Title: Myo10A (Myosin 10A, isoform D) in Drosophila melanogaster

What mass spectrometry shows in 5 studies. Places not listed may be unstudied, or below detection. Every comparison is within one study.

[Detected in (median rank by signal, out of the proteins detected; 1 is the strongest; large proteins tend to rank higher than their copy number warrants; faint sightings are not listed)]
head: no. 2700 of 5800 (2 studies, 1700 to 3700)
prepupa: no. 3800 of 6900 (1 study)
larva: no. 3500 of 5100 (2 studies)

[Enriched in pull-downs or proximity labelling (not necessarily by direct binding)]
anti-GFP pull-downs from ovaries of transgenic Drosophila melanogaster flies; Vasa-GFP pull-down vs GFP alone: quantified only in Vasa (n=3)